## Protein content of human iPSC-derived kidney organoids at day 20 under normoxia [1-386 of 3478]

Kidney organoids were grown from human induced pluripotent stem cells using a directed differentiation protocol that produces nephron segments (podocytes, proximal and distal tubule) together with stromal, endothelial and some off-target cell types. Whole single organoids were collected at day 20 of differentiation after culture at normal oxygen (19% O2). They served as stage-matched controls for organoids exposed to hypoxia.

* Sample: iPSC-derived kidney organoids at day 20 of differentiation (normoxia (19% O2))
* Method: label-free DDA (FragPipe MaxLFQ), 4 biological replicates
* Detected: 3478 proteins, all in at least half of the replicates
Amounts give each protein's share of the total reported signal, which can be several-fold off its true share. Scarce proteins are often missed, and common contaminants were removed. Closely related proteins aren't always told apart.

1. H2AC11 Histone H2A type 1 [7.4%]
2. ACTG1 Actin, cytoplasmic 2 [5.8%]
3. H2BC12L Histone H2B type F-S [3.6%]
4. H4C1 Histone H4 [2.5%]
5. TUBA1B Tubulin alpha-1B chain [2%]
6. GAPDH Glyceraldehyde-3-phosphate dehydrogenase [1.3%]
7. TUBB Tubulin beta chain [1.2%]
8. H1-2 Histone H1.2 [1.2%]
9. ENO1 Alpha-enolase [0.81%]
10. PPIA Peptidyl-prolyl cis-trans isomerase A [0.81%]
11. GSTP1 Glutathione S-transferase P [0.73%]
12. TPI1 Triosephosphate isomerase [0.71%]
13. H3C1 Histone H3.1 [0.71%]
14. HNRNPA2B1 Heterogeneous nuclear ribonucleoproteins A2/B1 [0.69%]
15. RPS27A Ubiquitin-ribosomal protein eS31 fusion protein [0.68%]
16. EEF1A1 Elongation factor 1-alpha 1 [0.66%]
17. ACTC1 Actin, alpha cardiac muscle 1 [0.57%]
18. MIF Macrophage migration inhibitory factor [0.56%]
19. HSP90AB1 Heat shock protein HSP 90-beta [0.55%]
20. HNRNPK Heterogeneous nuclear ribonucleoprotein K [0.54%]
21. PFN1 Profilin-1 [0.53%]
22. VIM Vimentin [0.51%]
23. H1-5 Histone H1.5 [0.48%]
24. HNRNPA1 Heterogeneous nuclear ribonucleoprotein A1 [0.48%]
25. TUBB4B Tubulin beta-4B chain [0.48%]
26. HNRNPD Heterogeneous nuclear ribonucleoprotein D0 [0.48%]
27. HNRNPH1 Heterogeneous nuclear ribonucleoprotein H [0.47%]
28. HSPA8 Heat shock cognate 71 kDa protein [0.41%]
29. STMN1 Stathmin [0.4%]
30. LDHB L-lactate dehydrogenase B chain [0.38%]
31. HMGB1 High mobility group protein B1 [0.37%]
32. PGK1 Phosphoglycerate kinase 1 [0.36%]
33. YWHAZ 14-3-3 protein zeta/delta [0.35%]
34. NPM1 Nucleophosmin [0.35%]
35. PKM Pyruvate kinase PKM [0.33%]
36. CFL1 Cofilin-1 [0.32%]
37. HNRNPU Heterogeneous nuclear ribonucleoprotein U [0.32%]
38. PRDX1 Peroxiredoxin-1 [0.29%]
39. ACTB Actin, cytoplasmic 1 [0.29%]
40. HSPE1 10 kDa heat shock protein, mitochondrial [0.28%]
41. NCL Nucleolin [0.28%]
42. CALR Calreticulin [0.27%]
43. HNRNPC Heterogeneous nuclear ribonucleoproteins C1/C2 [0.27%]
44. YWHAE 14-3-3 protein epsilon [0.27%]
45. PEBP1 Phosphatidylethanolamine-binding protein 1 [0.27%]
46. TUBA4A Tubulin alpha-4A chain [0.27%]
47. H2BC20P Putative histone H2B type 2-C [0.27%]
48. RPLP2 Large ribosomal subunit protein P2 [0.25%]
49. PRDX5 Peroxiredoxin-5, mitochondrial [0.24%]
50. MZT2B Mitotic-spindle organizing protein 2B [0.24%]
51. H2AZ1 Histone H2A.Z [0.24%]
52. HSPA5 Endoplasmic reticulum chaperone BiP [0.23%]
53. TPM4 Tropomyosin alpha-4 chain [0.23%]
54. SET Protein SET [0.23%]
55. SOD1 Superoxide dismutase [Cu-Zn] [0.22%]
56. SRSF1 Serine/arginine-rich splicing factor 1 [0.21%]
57. SRSF3 Serine/arginine-rich splicing factor 3 [0.21%]
58. ERH Enhancer of rudimentary homolog [0.21%]
59. ALDOA Fructose-bisphosphate aldolase A [0.19%]
60. HNRNPA3 Heterogeneous nuclear ribonucleoprotein A3 [0.19%]
61. PRDX6 Peroxiredoxin-6 [0.19%]
62. SRCAP Helicase SRCAP [0.19%]
63. TRIM28 Transcription intermediary factor 1-beta [0.19%]
64. PTMA Prothymosin alpha [0.18%]
65. HNRNPM Heterogeneous nuclear ribonucleoprotein M [0.18%]
66. HSPA1A Heat shock 70 kDa protein 1A [0.18%]
67. HMGA2 High mobility group protein HMGI-C [0.18%]
68. H2AC21 Histone H2A type 2-B [0.18%]
69. PDIA3 Protein disulfide-isomerase A3 [0.18%]
70. ANP32A Acidic leucine-rich nuclear phosphoprotein 32 family member A [0.18%]
71. HSP90B1 Endoplasmin [0.18%]
72. HNRNPDL Heterogeneous nuclear ribonucleoprotein D-like [0.18%]
73. HNRNPA0 Heterogeneous nuclear ribonucleoprotein A0 [0.18%]
74. SUMO2 Small ubiquitin-related modifier 2 [0.17%]
75. PHF8 Histone lysine demethylase PHF8 [0.17%]
76. KRT8 Keratin, type II cytoskeletal 8 [0.17%]
77. PPIB Peptidyl-prolyl cis-trans isomerase B [0.17%]
78. SERPINH1 Serpin H1 [0.17%]
79. HNRNPL Heterogeneous nuclear ribonucleoprotein L [0.16%]
80. HSP90AA1 Heat shock protein HSP 90-alpha [0.16%]
81. CKB Creatine kinase B-type [0.16%]
82. TMSB4X Thymosin beta-4 [0.16%]
83. PRDX2 Peroxiredoxin-2 [0.15%]
84. CALM1 Calmodulin-1 [0.15%]
85. ILF2 Interleukin enhancer-binding factor 2 [0.15%]
86. RAN GTP-binding nuclear protein Ran [0.15%]
87. PGAM1 Phosphoglycerate mutase 1 [0.15%]
88. TUBA1A Tubulin alpha-1A chain [0.14%]
89. UBA1 Ubiquitin-like modifier-activating enzyme 1 [0.14%]
90. PDIA6 Protein disulfide-isomerase A6 [0.14%]
91. DDX39B Spliceosome RNA helicase DDX39B [0.14%]
92. MYL6 Myosin light polypeptide 6 [0.14%]
93. TXN Thioredoxin [0.14%]
94. CLIC1 Chloride intracellular channel protein 1 [0.14%]
95. PTMS Parathymosin [0.14%]
96. PCBP1 Poly(rC)-binding protein 1 [0.14%]
97. PTBP1 Polypyrimidine tract-binding protein 1 [0.14%]
98. SFPQ Splicing factor, proline- and glutamine-rich [0.14%]
99. DDX17 Probable ATP-dependent RNA helicase DDX17 [0.14%]
100. CANX Calnexin [0.14%]
101. MATR3 Matrin-3 [0.13%]
102. MACROH2A1 Core histone macro-H2A.1 [0.13%]
103. EEF1B2 Elongation factor 1-beta [0.13%]
104. TKT Transketolase [0.13%]
105. SUB1 Activated RNA polymerase II transcriptional coactivator p15 [0.13%]
106. NONO Non-POU domain-containing octamer-binding protein [0.13%]
107. ARHGDIA Rho GDP-dissociation inhibitor 1 [0.12%]
108. BANF1 Barrier-to-autointegration factor [0.12%]
109. DPYSL2 Dihydropyrimidinase-related protein 2 [0.12%]
110. DDAH2 Putative hydrolase DDAH2 [0.12%]
111. SRP14 Signal recognition particle 14 kDa protein [0.12%]
112. HNRNPR Heterogeneous nuclear ribonucleoprotein R [0.12%]
113. PCBP2 Poly(rC)-binding protein 2 [0.12%]
114. PSAP Prosaposin [0.12%]
115. U2AF2 Splicing factor U2AF 65 kDa subunit [0.12%]
116. RPSA Small ribosomal subunit protein uS2 [0.12%]
117. HNRNPH3 Heterogeneous nuclear ribonucleoprotein H3 [0.12%]
118. RPS25 Small ribosomal subunit protein eS25 [0.12%]
119. HDGF Hepatoma-derived growth factor [0.11%]
120. PHGDH D-3-phosphoglycerate dehydrogenase [0.11%]
121. EIF4A1 Eukaryotic initiation factor 4A-I [0.11%]
122. HNRNPF Heterogeneous nuclear ribonucleoprotein F [0.11%]
123. MDH2 Malate dehydrogenase, mitochondrial [0.11%]
124. MDH1 Malate dehydrogenase, cytoplasmic [0.11%]
125. KRT19 Keratin, type I cytoskeletal 19 [0.11%]
126. HSPD1 60 kDa heat shock protein, mitochondrial [0.11%]
127. SRSF2 Serine/arginine-rich splicing factor 2 [0.11%]
128. SPTAN1 Spectrin alpha chain, non-erythrocytic 1 [0.11%]
129. PRKCSH Glucosidase 2 subunit beta [0.11%]
130. PGD 6-phosphogluconate dehydrogenase, decarboxylating [0.11%]
131. FUS RNA-binding protein FUS [0.1%]
132. PARK7 Parkinson disease protein 7 [0.1%]
133. SRP9 Signal recognition particle 9 kDa protein [0.1%]
134. RBBP4 Histone-binding protein RBBP4 [0.1%]
135. RBMX RNA-binding motif protein, X chromosome [0.1%]
136. LMNB1 Lamin-B1 [0.1%]
137. EEF2 Elongation factor 2 [0.1%]
138. IPO4 Importin-4 [0.1%]
139. ILF3 Interleukin enhancer-binding factor 3 [0.1%]
140. RPLP1 Large ribosomal subunit protein P1 [0.1%]
141. FSCN1 Fascin [0.1%]
142. KHDRBS1 KH domain-containing, RNA-binding, signal transduction-associated protein 1 [0.097%]
143. RPS12 Small ribosomal subunit protein eS12 [0.097%]
144. RPS28 Small ribosomal subunit protein eS28 [0.096%]
145. HMGB2 High mobility group protein B2 [0.096%]
146. CRABP1 Cellular retinoic acid-binding protein 1 [0.096%]
147. H1-0 Histone H1.0 [0.095%]
148. ST13 Hsc70-interacting protein [0.095%]
149. DHX9 ATP-dependent RNA helicase A [0.093%]
150. KHSRP Far upstream element-binding protein 2 [0.092%]
151. IGF2BP1 Insulin-like growth factor 2 mRNA-binding protein 1 [0.092%]
152. LMNB2 Lamin-B2 [0.091%]
153. RPS5 Small ribosomal subunit protein uS7 [0.09%]
154. XRCC6 X-ray repair cross-complementing protein 6 [0.09%]
155. NAP1L1 Nucleosome assembly protein 1-like 1 [0.089%]
156. SRSF9 Serine/arginine-rich splicing factor 9 [0.089%]
157. TALDO1 Transaldolase [0.089%]
158. MTPN Myotrophin [0.088%]
159. TUBB2B Tubulin beta-2B chain [0.088%]
160. HMGB3 High mobility group protein B3 [0.087%]
161. SRSF7 Serine/arginine-rich splicing factor 7 [0.087%]
162. MYH9 Myosin-9 [0.086%]
163. MYL12B Myosin regulatory light chain 12B [0.085%]
164. XRCC5 X-ray repair cross-complementing protein 5 [0.085%]
165. HSPG2 Basement membrane-specific heparan sulfate proteoglycan core protein [0.085%]
166. SNRPA U1 small nuclear ribonucleoprotein A [0.084%]
167. DBN1 Drebrin [0.084%]
168. LDHA L-lactate dehydrogenase A chain [0.084%]
169. HMGA1 High mobility group protein HMG-I/HMG-Y [0.083%]
170. VDAC1 Non-selective voltage-gated ion channel VDAC1 [0.083%]
171. NME2 Nucleoside diphosphate kinase B [0.082%]
172. RPLP0 Large ribosomal subunit protein uL10 [0.082%]
173. RPL12 Large ribosomal subunit protein uL11 [0.081%]
174. PRDX3 Thioredoxin-dependent peroxide reductase, mitochondrial [0.08%]
175. MARCKS Myristoylated alanine-rich C-kinase substrate [0.08%]
176. CSTB Cystatin-B [0.08%]
177. RANBP1 Ran-specific GTPase-activating protein [0.08%]
178. ACTN4 Alpha-actinin-4 [0.08%]
179. VCP Transitional endoplasmic reticulum ATPase [0.079%]
180. COL18A1 Collagen alpha-1(XVIII) chain [0.079%]
181. YBX1 Y-box-binding protein 1 [0.079%]
182. UCHL1 Ubiquitin carboxyl-terminal hydrolase isozyme L1 [0.078%]
183. HSPB1 Heat shock protein beta-1 [0.078%]
184. CTSB Cathepsin B [0.077%]
185. PTGES3 Prostaglandin E synthase 3 [0.077%]
186. YWHAG 14-3-3 protein gamma [0.077%]
187. FUBP1 Far upstream element-binding protein 1 [0.077%]
188. BASP1 Brain acid soluble protein 1 [0.077%]
189. S100A11 Protein S100-A11 [0.077%]
190. PSMD11 26S proteasome non-ATPase regulatory subunit 11 [0.077%]
191. PSME1 Proteasome activator complex subunit 1 [0.076%]
192. FKBP1A Peptidyl-prolyl cis-trans isomerase FKBP1A [0.076%]
193. SYNCRIP Heterogeneous nuclear ribonucleoprotein Q [0.075%]
194. STIP1 Stress-induced-phosphoprotein 1 [0.075%]
195. SRSF6 Serine/arginine-rich splicing factor 6 [0.075%]
196. PREP Prolyl endopeptidase [0.074%]
197. TBCA Tubulin-specific chaperone A [0.074%]
198. NACA Nascent polypeptide-associated complex subunit alpha, muscle-specific form [0.073%]
199. CKAP4 Cytoskeleton-associated protein 4 [0.071%]
200. FBN2 Fibrillin-2 [0.071%]
201. BTF3L4 Transcription factor BTF3 homolog 4 [0.071%]
202. PGRMC1 Membrane-associated progesterone receptor component 1 [0.07%]
203. UBE2L3 Ubiquitin-conjugating enzyme E2 L3 [0.07%]
204. C1QBP Complement component 1 Q subcomponent-binding protein, mitochondrial [0.07%]
205. MYH10 Myosin-10 [0.07%]
206. RIDA 2-iminobutanoate/2-iminopropanoate deaminase [0.069%]
207. ANXA5 Annexin A5 [0.068%]
208. TARDBP TAR DNA-binding protein 43 [0.067%]
209. SEPTIN2 Septin-2 [0.067%]
210. EEF1D Elongation factor 1-delta [0.067%]
211. H1-10 Histone H1.10 [0.067%]
212. ANXA6 Annexin A6 [0.066%]
213. PDIA4 Protein disulfide-isomerase A4 [0.066%]
214. EIF3E Eukaryotic translation initiation factor 3 subunit E [0.066%]
215. RPL10A Large ribosomal subunit protein uL1 [0.066%]
216. P4HB Protein disulfide-isomerase [0.065%]
217. PODXL Podocalyxin [0.065%]
218. RPL17 Large ribosomal subunit protein uL22 [0.065%]
219. FLNA Filamin-A [0.064%]
220. RPS8 Small ribosomal subunit protein eS8 [0.064%]
221. RPL14 Large ribosomal subunit protein eL14 [0.064%]
222. GANAB Neutral alpha-glucosidase AB [0.064%]
223. RPS19 Small ribosomal subunit protein eS19 [0.064%]
224. PPP2R1A Serine/threonine-protein phosphatase 2A 65 kDa regulatory subunit A alpha isoform [0.064%]
225. NASP Nuclear autoantigenic sperm protein [0.063%]
226. RPL23A Large ribosomal subunit protein uL23 [0.063%]
227. TPM3 Tropomyosin alpha-3 chain [0.063%]
228. PRPF19 Pre-mRNA-processing factor 19 [0.063%]
229. RPL23 Large ribosomal subunit protein uL14 [0.062%]
230. CAPZA1 F-actin-capping protein subunit alpha-1 [0.062%]
231. NEDD8 Ubiquitin-like protein NEDD8 [0.062%]
232. RPL18 Large ribosomal subunit protein eL18 [0.062%]
233. LGALS1 Galectin-1 [0.062%]
234. CLSTN1 Calsyntenin-1 [0.062%]
235. CDH2 Cadherin-2 [0.062%]
236. SALL2 Sal-like protein 2 [0.061%]
237. RAB1A Ras-related protein Rab-1A [0.061%]
238. RCN2 Reticulocalbin-2 [0.061%]
239. FABP5 Fatty acid-binding protein 5 [0.061%]
240. CNN3 Calponin-3 [0.061%]
241. RPS3 Small ribosomal subunit protein uS3 [0.061%]
242. TRA2B Transformer-2 protein homolog beta [0.06%]
243. VCL Vinculin [0.059%]
244. RPS2 Small ribosomal subunit protein uS5 [0.059%]
245. GPI Glucose-6-phosphate isomerase [0.059%]
246. RPL11 Large ribosomal subunit protein uL5 [0.058%]
247. APEX1 DNA repair nuclease/redox regulator APEX1 [0.058%]
248. RPS18 Small ribosomal subunit protein uS13 [0.058%]
249. CIRBP Cold-inducible RNA-binding protein [0.058%]
250. KRT18 Keratin, type I cytoskeletal 18 [0.058%]
251. RACK1 Small ribosomal subunit protein RACK1 [0.058%]
252. COL1A2 Collagen alpha-2(I) chain [0.057%]
253. PARP1 Poly [ADP-ribose] polymerase 1 [0.057%]
254. CDH3 Cadherin-3 [0.057%]
255. CBX1 Chromobox protein homolog 1 [0.057%]
256. RPL6 Large ribosomal subunit protein eL6 [0.057%]
257. CBX3 Chromobox protein homolog 3 [0.057%]
258. PSMA5 Proteasome subunit alpha type-5 [0.056%]
259. ANP32B Acidic leucine-rich nuclear phosphoprotein 32 family member B [0.056%]
260. MCM6 DNA replication licensing factor MCM6 [0.056%]
261. GLO1 Lactoylglutathione lyase [0.056%]
262. MSN Moesin [0.056%]
263. SNRPD2 Small nuclear ribonucleoprotein Sm D2 [0.056%]
264. RPS10 Small ribosomal subunit protein eS10 [0.055%]
265. RPS14 Small ribosomal subunit protein uS11 [0.055%]
266. ELAVL1 ELAV-like protein 1 [0.055%]
267. FKBP3 Peptidyl-prolyl cis-trans isomerase FKBP3 [0.055%]
268. ALYREF THO complex subunit 4 [0.055%]
269. SH3BGRL Adapter SH3BGRL [0.054%]
270. YWHAQ 14-3-3 protein theta [0.054%]
271. VDAC2 Non-selective voltage-gated ion channel VDAC2 [0.054%]
272. RPS3A Small ribosomal subunit protein eS1 [0.054%]
273. VCAN Versican core protein [0.053%]
274. RPL4 Large ribosomal subunit protein uL4 [0.053%]
275. LASP1 LIM and SH3 domain protein 1 [0.053%]
276. PGLS 6-phosphogluconolactonase [0.053%]
277. SNRPD3 Small nuclear ribonucleoprotein Sm D3 [0.053%]
278. RPL19 Large ribosomal subunit protein eL19 [0.053%]
279. ANP32E Acidic leucine-rich nuclear phosphoprotein 32 family member E [0.052%]
280. ASAH1 Acid ceramidase [0.052%]
281. RPS16 Small ribosomal subunit protein uS9 [0.052%]
282. EIF5A Eukaryotic translation initiation factor 5A-1 [0.052%]
283. RAB11B Ras-related protein Rab-11B [0.052%]
284. CCT8 T-complex protein 1 subunit theta [0.052%]
285. CCT3 T-complex protein 1 subunit gamma [0.052%]
286. PHB1 Prohibitin 1 [0.052%]
287. DBI Acyl-CoA-binding protein [0.051%]
288. ANXA2 Annexin A2 [0.051%]
289. CUTA Protein CutA [0.051%]
290. LAMC1 Laminin subunit gamma-1 [0.051%]
291. ISYNA1 Inositol-3-phosphate synthase 1 [0.051%]
292. EWSR1 RNA-binding protein EWS [0.051%]
293. NUDT21 Cleavage and polyadenylation specificity factor subunit 5 [0.05%]
294. TMSB15A Thymosin beta-15A [0.05%]
295. LAMB1 Laminin subunit beta-1 [0.05%]
296. SERBP1 SERPINE1 mRNA-binding protein 1 [0.05%]
297. AKR1A1 Aldo-keto reductase family 1 member A1 [0.05%]
298. IDH2 Isocitrate dehydrogenase [NADP], mitochondrial [0.05%]
299. CBX5 Chromobox protein homolog 5 [0.049%]
300. API5 Apoptosis inhibitor 5 [0.049%]
301. AHCY Adenosylhomocysteinase [0.049%]
302. ATP5PD ATP synthase peripheral stalk subunit d, mitochondrial [0.049%]
303. ATP5ME ATP synthase F(0) complex subunit e, mitochondrial [0.049%]
304. SEPHS1 Selenide, water dikinase 1 [0.049%]
305. RPL7A Large ribosomal subunit protein eL8 [0.049%]
306. RBM8A RNA-binding protein 8A [0.048%]
307. UQCRFS1 Cytochrome b-c1 complex subunit Rieske, mitochondrial [0.048%]
308. RPS20 Small ribosomal subunit protein uS10 [0.048%]
309. AK2 Adenylate kinase 2, mitochondrial [0.048%]
310. RPS21 Small ribosomal subunit protein eS21 [0.048%]
311. UBE2N Ubiquitin-conjugating enzyme E2 N [0.047%]
312. ALDOC Fructose-bisphosphate aldolase C [0.047%]
313. CALU Calumenin [0.047%]
314. LAMP2 Lysosome-associated membrane glycoprotein 2 [0.046%]
315. KPNB1 Importin subunit beta-1 [0.046%]
316. GDI2 Rab GDP dissociation inhibitor beta [0.046%]
317. FN1 Fibronectin [0.046%]
318. RPS15A Small ribosomal subunit protein uS8 [0.046%]
319. PLIN3 Perilipin-3 [0.046%]
320. CRABP2 Cellular retinoic acid-binding protein 2 [0.046%]
321. SAFB Scaffold attachment factor B1 [0.046%]
322. RPS13 Small ribosomal subunit protein uS15 [0.046%]
323. UBE2V2 Ubiquitin-conjugating enzyme E2 variant 2 [0.046%]
324. RHOA Transforming protein RhoA [0.045%]
325. MACROH2A2 Core histone macro-H2A.2 [0.045%]
326. PFN2 Profilin-2 [0.045%]
327. PLXNB1 Plexin-B1 [0.045%, seen in 2 of 4]
328. GATD3B Glutamine amidotransferase-like class 1 domain-containing protein 3B, mitochondrial [0.045%]
329. ATP5F1B ATP synthase F(1) complex subunit beta, mitochondrial [0.044%]
330. CNDP2 Cytosolic non-specific dipeptidase [0.044%]
331. RPL7 Large ribosomal subunit protein uL30 [0.044%]
332. RPL26 Large ribosomal subunit protein uL24 [0.044%]
333. SF3A1 Splicing factor 3A subunit 1 [0.044%]
334. RNPS1 RNA-binding protein with serine-rich domain 1 [0.044%]
335. SH3BGRL3 SH3 domain-binding glutamic acid-rich-like protein 3 [0.044%]
336. RCN1 Reticulocalbin-1 [0.044%]
337. SNRPC U1 small nuclear ribonucleoprotein C [0.044%]
338. TPT1 Translationally-controlled tumor protein [0.044%]
339. MAGOHB Protein mago nashi homolog 2 [0.044%]
340. SPTBN1 Spectrin beta chain, non-erythrocytic 1 [0.044%]
341. RPRD2 Regulation of nuclear pre-mRNA domain-containing protein 2 [0.043%]
342. RPS6 Small ribosomal subunit protein eS6 [0.043%]
343. BSG Basigin [0.043%]
344. CALD1 Caldesmon [0.043%]
345. PLEC Plectin [0.043%]
346. SEPTIN11 Septin-11 [0.043%]
347. OTUB1 Ubiquitin thioesterase OTUB1 [0.043%]
348. HSPA9 Stress-70 protein, mitochondrial [0.043%]
349. GSN Gelsolin [0.043%]
350. GSTM2 Glutathione S-transferase Mu 2 [0.043%]
351. QPRT Nicotinate-nucleotide pyrophosphorylase [carboxylating] [0.043%]
352. SSB Lupus La protein [0.043%]
353. AGRN Agrin [0.042%]
354. CAPZB F-actin-capping protein subunit beta [0.042%]
355. KCTD12 BTB/POZ domain-containing protein KCTD12 [0.042%]
356. CCT7 T-complex protein 1 subunit eta [0.042%]
357. ERP29 Endoplasmic reticulum resident protein 29 [0.042%]
358. GLOD4 Glyoxalase domain-containing protein 4 [0.042%]
359. PCNA Proliferating cell nuclear antigen [0.042%]
360. SNRNP70 U1 small nuclear ribonucleoprotein 70 kDa [0.042%]
361. GSTO1 Glutathione S-transferase omega-1 [0.042%]
362. ADH5 Alcohol dehydrogenase class-3 [0.041%]
363. RPL27A Large ribosomal subunit protein uL15 [0.041%]
364. ACP1 Low molecular weight phosphotyrosine protein phosphatase [0.041%]
365. CAND1 Cullin-associated NEDD8-dissociated protein 1 [0.041%]
366. RPS9 Small ribosomal subunit protein uS4 [0.041%]
367. CCT4 T-complex protein 1 subunit delta [0.041%]
368. CAP1 Adenylyl cyclase-associated protein 1 [0.041%]
369. GOT2 Aspartate aminotransferase, mitochondrial [0.041%]
370. KIAA1217 Sickle tail protein homolog [0.041%]
371. RPL13 Large ribosomal subunit protein eL13 [0.041%]
372. RPL24 Large ribosomal subunit protein eL24 [0.04%]
373. CRYZ Quinone oxidoreductase [0.04%]
374. UBE2D2 Ubiquitin-conjugating enzyme E2 D2 [0.04%]
375. HNRNPUL2 Heterogeneous nuclear ribonucleoprotein U-like protein 2 [0.04%]
376. NARS1 Asparagine--tRNA ligase, cytoplasmic [0.04%]
377. MIA3 Transport and Golgi organization protein 1 homolog [0.04%]
378. PPA1 Inorganic pyrophosphatase [0.04%]
379. TUFM Elongation factor Tu, mitochondrial [0.04%]
380. MARCKSL1 MARCKS-related protein [0.04%]
381. ACAT2 Acetyl-CoA acetyltransferase, cytosolic [0.04%]
382. PTPN23 Tyrosine-protein phosphatase non-receptor type 23 [0.04%]
383. C11orf54 Ester hydrolase C11orf54 [0.039%]
384. YWHAB 14-3-3 protein beta/alpha [0.039%]
385. UGDH UDP-glucose 6-dehydrogenase [0.039%]
386. NUTF2 Nuclear transport factor 2 [0.039%]

Histones, cytoplasmic actin, tubulins and glycolytic enzymes such as GAPDH, ENO1 and TPI1 lead the list, as expected for whole, proliferating tissue. Cardiac actin (ACTC1) ranks high, reflecting the muscle-like off-target cells that arise in this organoid protocol.